Danio rerio acot18, si:dkey-183c16.7

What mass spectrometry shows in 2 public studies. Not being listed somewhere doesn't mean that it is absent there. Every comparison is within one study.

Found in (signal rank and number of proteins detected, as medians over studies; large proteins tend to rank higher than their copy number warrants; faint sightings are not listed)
* liver [rank 1500 of 5200 (1 study)]
* ventricle [rank 2700 of 5000 (1 study)]
* atrium [rank 3200 of 5300 (1 study)]